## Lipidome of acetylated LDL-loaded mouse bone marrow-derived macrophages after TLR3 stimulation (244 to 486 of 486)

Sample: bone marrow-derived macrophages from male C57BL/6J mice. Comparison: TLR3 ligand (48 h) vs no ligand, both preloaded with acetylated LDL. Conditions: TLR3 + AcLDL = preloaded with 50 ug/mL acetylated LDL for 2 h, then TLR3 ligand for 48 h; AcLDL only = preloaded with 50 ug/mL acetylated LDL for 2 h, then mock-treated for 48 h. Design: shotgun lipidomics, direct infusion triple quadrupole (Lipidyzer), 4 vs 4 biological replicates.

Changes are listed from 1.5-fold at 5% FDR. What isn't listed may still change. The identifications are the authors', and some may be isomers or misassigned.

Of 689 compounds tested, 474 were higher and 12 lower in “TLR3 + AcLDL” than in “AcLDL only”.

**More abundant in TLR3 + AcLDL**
TG 18:1_31:1: 3.7x, 4/4 agree; TG 22:6_38:6: 3.7x, 4/4 agree; TG 15:0_32:1: 3.7x, 4/4 agree; TG 22:6_38:4: 3.7x, 4/4 agree; TG 18:2_37:0: 3.7x, 4/4 agree; TG 18:2_32:0: 3.7x, 4/4 agree; TG 14:0_32:0: 3.7x, 4/4 agree; TG 22:5_36:2: 3.7x, 4/4 agree; TG 15:0_32:2: 3.7x, 4/4 agree; TG 17:0_32:1: 3.7x, 4/4 agree; TG 18:0_40:6: 3.7x, 4/4 agree; TG 20:0_36:3: 3.7x, 4/4 agree; TG 18:1_36:2: 3.7x, 4/4 agree; TG 20:1_34:2: 3.6x, 4/4 agree; TG 18:2_38:2: 3.6x, 4/4 agree; TG 16:0_30:0: 3.6x, 4/4 agree; TG 20:3_36:1: 3.6x, 4/4 agree; TG 20:0_32:2: 3.6x, 4/4 agree.
TG 22:5_32:0: 3.6x, 4/4 agree; TG 20:2_34:1: 3.6x, 4/4 agree; TG 20:1_36:3: 3.6x, 4/4 agree; TG 16:0_38:0: 3.6x, 4/4 agree; TG 18:0_32:1: 3.6x, 4/4 agree; TG 18:1_38:7: 3.6x, 4/4 agree; TG 17:0_34:2: 3.6x, 4/4 agree; TG 12:0_36:1: 3.6x, 4/4 agree; TG 20:4_36:1: 3.6x, 4/4 agree; TG 16:0_33:3: 3.6x, 4/4 agree; TG 16:1_36:0: 3.6x, 4/4 agree; TG 18:1_38:3: 3.5x, 4/4 agree; TG 14:0_36:1: 3.5x, 4/4 agree; TG 22:5_36:1: 3.5x, 4/4 agree; TG 20:0_34:1: 3.5x, 4/4 agree; TG 16:1_35:3: 3.5x, 4/4 agree; TG 16:1_33:1: 3.5x, 4/4 agree; TG 18:0_36:4: 3.5x, 4/4 agree.
TG 18:2_35:1: 3.5x, 4/4 agree; TG 15:0_34:2: 3.5x, 4/4 agree; TG 16:0_36:6: 3.5x, 4/4 agree; TG 18:2_36:1: 3.4x, 4/4 agree; TG 16:0_38:3: 3.4x, 4/4 agree; TG 18:1_29:0: 3.4x, 4/4 agree; TG 18:1_38:2: 3.4x, 4/4 agree; TG 22:4_34:0: 3.3x, 4/4 agree; TG 22:5_38:6: 3.3x, 4/4 agree; TG 16:1_33:0: 3.3x, 4/4 agree; TG 14:0_35:2: 3.3x, 4/4 agree; TG 18:2_35:2: 3.3x, 4/4 agree; TG 18:0_38:5: 3.3x, 4/4 agree; TG 20:4_34:0: 3.3x, 4/4 agree; TG 20:3_34:0: 3.3x, 4/4 agree; TG 18:2_37:3: 3.3x, 4/4 agree; TG 20:0_32:3: 3.3x, 4/4 agree; TG 16:1_33:2: 3.3x, 4/4 agree.
TG 16:1_35:1: 3.3x, 4/4 agree; TG 15:0_34:3: 3.3x, 4/4 agree; TG 18:2_37:2: 3.3x, 4/4 agree; TG 18:1_36:1: 3.3x, 4/4 agree; TG 18:1_35:1: 3.3x, 4/4 agree; TG 18:1_37:3: 3.2x, 4/4 agree; TG 18:2_33:2: 3.2x, 4/4 agree; TG 16:0_36:2: 3.2x, 4/4 agree; TG 18:0_36:3: 3.2x, 4/4 agree; TG 17:0_34:1: 3.2x, 4/4 agree; TG 15:0_36:2: 3.2x, 4/4 agree; TG 20:1_34:1: 3.2x, 4/4 agree; TG 18:1_37:2: 3.2x, 4/4 agree; TG 18:2_38:1: 3.2x, 4/4 agree; TG 16:0_31:1: 3.2x, 4/4 agree; TG 16:0_34:1: 3.2x, 4/4 agree; TG 14:0_34:0: 3.2x, 4/4 agree; TG 17:0_36:2: 3.2x, 4/4 agree.
TG 22:5_34:0: 3.2x, 4/4 agree; TG 18:1_37:1: 3.1x, 4/4 agree; TG 18:1_32:0: 3.1x, 4/4 agree; TG 20:2_36:2: 3.1x, 4/4 agree; TG 16:0_38:1: 3.1x, 4/4 agree; TG 20:0_32:0: 3.1x, 4/4 agree; TG 18:2_34:0: 3.1x, 4/4 agree; TG 16:0_38:2: 3.1x, 4/4 agree; TG 18:2_33:1: 3.1x, 4/4 agree; TG 15:0_34:1: 3x, 4/4 agree; TG 18:0_34:2: 3x, 4/4 agree; TG 18:2_37:1: 3x, 4/4 agree; TG 20:2_32:0: 3x, 4/4 agree; TG 18:2_33:0: 3x, 4/4 agree; TG 18:0_30:0: 3x, 4/4 agree; TG 20:5_36:2: 3x, 4/4 agree; TG 18:2_38:8: 2.9x, 4/4 agree; TG 16:0_29:0: 2.9x, 4/4 agree.
TG 15:0_30:0: 2.9x, 4/4 agree; TG 18:1_34:6: 2.9x, 4/4 agree; TG 18:2_35:0: 2.9x, 4/4 agree; TG 14:0_36:0: 2.9x, 4/4 agree; TG 22:6_33:1: 2.9x, 4/4 agree; TG 18:1_33:0: 2.9x, 4/4 agree; TG 14:1_36:1: 2.9x, 4/4 agree; TG 20:1_36:2: 2.9x, 4/4 agree; TG 18:3_36:0: 2.9x, 4/4 agree; TG 16:1_31:0: 2.9x, 4/4 agree; TG 14:0_35:1: 2.9x, 4/4 agree; TG 14:0_33:2: 2.9x, 4/4 agree; TG 20:1_32:0: 2.8x, 4/4 agree; TG 14:0_33:0: 2.8x, 4/4 agree; TG 14:0_33:1: 2.8x, 4/4 agree; CE 14:1: 2.8x, 4/4 agree; TG 18:1_33:1: 2.8x, 4/4 agree; TG 18:2_31:0: 2.8x, 4/4 agree.
TG 20:0_36:2: 2.7x, 4/4 agree; TG 16:0_37:3: 2.7x, 4/4 agree; TG 15:0_36:1: 2.7x, 4/4 agree; TG 16:0_36:1: 2.7x, 4/4 agree; TG 22:5_36:5: 2.7x, 4/4 agree; TG 17:0_30:0: 2.7x, 4/4 agree; TG 18:1_34:0: 2.7x, 4/4 agree; TG 16:0_32:0: 2.7x, 4/4 agree; TG 20:2_36:1: 2.7x, 4/4 agree; TG 18:0_38:4: 2.7x, 4/4 agree; TG 18:2_34:6: 2.7x, 4/4 agree; TG 18:0_34:1: 2.6x, 4/4 agree; TG 14:0_31:0: 2.6x, 4/4 agree; TG 18:1_31:0: 2.6x, 4/4 agree; TG 16:0_37:4: 2.6x, 4/4 agree; TG 17:0_36:1: 2.6x, 4/4 agree; TG 15:0_32:0: 2.6x, 4/4 agree; TG 18:1_35:0: 2.5x, 4/4 agree.
TG 17:0_32:0: 2.5x, 4/4 agree; TG 16:0_37:1: 2.5x, 4/4 agree; TG 18:0_35:1: 2.5x, 4/4 agree; TG 18:1_36:0: 2.5x, 4/4 agree; TG 18:1_37:4: 2.5x, 4/4 agree; TG 16:0_35:2: 2.5x, 4/4 agree; TG 16:0_33:2: 2.5x, 4/4 agree; TG 18:1_29:1: 2.5x, 3/3 agree; TG 18:2_36:0: 2.5x, 4/4 agree; TG 16:0_37:2: 2.4x, 4/4 agree; PC 16:0/22:4: 2.4x, 4/4 agree; TG 15:0_34:0: 2.4x, 4/4 agree; TG 16:0_35:1: 2.4x, 4/4 agree; PE 18:0/18:3: 2.4x, 3/3 agree; TG 20:1_34:0: 2.4x, 4/4 agree; TG 16:0_36:0: 2.4x, 4/4 agree; TG 20:1_36:1: 2.3x, 4/4 agree; TG 20:2_34:0: 2.3x, 4/4 agree.
TG 18:0_36:2: 2.3x, 4/4 agree; TG 17:0_34:0: 2.3x, 4/4 agree; PC 14:0/22:4: 2.3x, 4/4 agree; TG 16:0_34:0: 2.3x, 4/4 agree; TG 15:0_40:7: 2.3x, 4/4 agree; TG 18:0_38:2: 2.3x, 4/4 agree; TG 18:0_31:0: 2.2x, 4/4 agree; TG 20:4_36:0: 2.2x, 4/4 agree; TG 18:0_32:0: 2.2x, 4/4 agree; TG 18:0_33:0: 2.2x, 4/4 agree; TG 16:0_33:0: 2.2x, 4/4 agree; TG 16:0_36:7: 2.2x, 4/4 agree; TG 18:0_33:1: 2.2x, 4/4 agree; TG 16:0_35:0: 2.2x, 4/4 agree; TG 16:0_31:0: 2.2x, 4/4 agree; TG 18:0_36:0: 2.2x, 4/4 agree; TG 16:0_33:1: 2.1x, 4/4 agree; TG 18:0_38:3: 2.1x, 4/4 agree.
TG 18:0_36:1: 2.1x, 4/4 agree; PC 17:0/18:1: 2x, 4/4 agree; CE 22:0: 2x, 4/4 agree; CE 24:0: 2x, 4/4 agree; PC 18:1/22:4: 2x, 4/4 agree; PC 18:0/16:1: 2x, 4/4 agree; TG 18:0_34:0: 2x, 4/4 agree; Cer 18:1;O2/24:0: 1.9x, 4/4 agree; PE 16:0/22:4: 1.9x, 4/4 agree; PE 17:0/22:4: 1.9x, 4/4 agree; PC 15:0/18:1: 1.9x, 4/4 agree; TG 17:0_30:1: 1.9x, 4/4 agree; CE 18:0: 1.9x, 4/4 agree; PE O-18:0/22:6: 1.9x, 4/4 agree; CE 15:0: 1.9x, 4/4 agree; PC 14:0/20:3: 1.8x, 4/4 agree; PE 18:0/22:4: 1.8x, 4/4 agree; PE P-18:0/22:6: 1.8x, 4/4 agree.
DG 18:0_22:6: 1.8x, 3/3 agree; DG 16:1_18:2: 1.8x, 3/3 agree; PC 14:0/20:4: 1.8x, 4/4 agree; CE 20:3: 1.8x, 4/4 agree; DG 16:0_22:6: 1.8x, 3/3 agree; Cer 18:0;O2/24:0: 1.8x, 4/4 agree; SM 18:1;O2/18:1: 1.8x, 4/4 agree; PE 18:0/22:6: 1.8x, 4/4 agree; DG 18:1_22:6: 1.8x, 3/3 agree; CE 24:1: 1.8x, 4/4 agree; PC 16:0/18:3: 1.8x, 4/4 agree; CE 20:0: 1.8x, 4/4 agree; Hex2Cer 16:0: 1.7x, 4/4 agree; PC 18:1/16:1: 1.7x, 4/4 agree; PE O-18:0/22:4: 1.7x, 4/4 agree; PC 16:0/20:1: 1.7x, 4/4 agree; DG 18:2_22:6: 1.7x, 3/3 agree; PC 14:0/18:2: 1.7x, 4/4 agree.
Cer 18:1;O2/24:1: 1.7x, 4/4 agree; PC 14:0/22:5: 1.7x, 4/4 agree; CE 16:0: 1.7x, 4/4 agree; PC 16:0/20:5: 1.7x, 4/4 agree; Cer 18:0;O2/16:0: 1.7x, 4/4 agree; PC 15:0/18:2: 1.7x, 4/4 agree; PC 20:0/18:2: 1.7x, 4/4 agree; CE 14:0: 1.7x, 4/4 agree; PC 18:2/16:1: 1.7x, 4/4 agree; PC 17:0/20:4: 1.7x, 4/4 agree; PE 18:1/22:4: 1.7x, 4/4 agree; PC 18:1/20:3: 1.7x, 4/4 agree; PC 18:1/20:1: 1.7x, 4/4 agree; PC 16:0/22:5: 1.6x, 4/4 agree; PE 17:0/18:2: 1.6x, 4/4 agree; Cer 18:1;O2/16:0: 1.6x, 4/4 agree; CE 16:1: 1.6x, 4/4 agree; PE 17:0/22:6: 1.6x, 4/4 agree.
PC 17:0/18:2: 1.6x, 4/4 agree; PC 16:0/20:3: 1.6x, 4/4 agree; PE 16:0/22:6: 1.6x, 4/4 agree; PE P-18:1/22:6: 1.6x, 4/4 agree; Cer 18:0;O2/22:0: 1.6x, 3/3 agree; DG 14:0_18:2: 1.6x, 4/4 agree; PC 18:2/20:1: 1.6x, 4/4 agree; PC 18:1/18:1: 1.6x, 4/4 agree; CE 18:3: 1.6x, 4/4 agree; PC 14:0/16:1: 1.6x, 4/4 agree; CE 22:6: 1.6x, 4/4 agree; PC 16:0/22:6: 1.6x, 4/4 agree; CE 18:1: 1.6x, 4/4 agree; PE P-16:0/22:6: 1.6x, 4/4 agree; PE 17:0/22:5: 1.6x, 4/4 agree; PE O-16:0/22:6: 1.6x, 4/4 agree; CE 20:5: 1.6x, 4/4 agree; PC 16:0/18:2: 1.6x, 4/4 agree.
Cer 18:1;O2/22:0: 1.5x, 4/4 agree; PC 15:0/16:1: 1.5x, 4/4 agree; CE 17:0: 1.5x, 4/4 agree; PE 17:0/18:1: 1.5x, 4/4 agree; PE 18:1/22:6: 1.5x, 4/4 agree; PE O-18:0/16:1: 1.5x, 4/4 agree; PE O-18:0/18:2: 1.5x, 4/4 agree; PC 16:0/16:1: 1.5x, 4/4 agree; CE 18:4: 1.5x, 4/4 agree.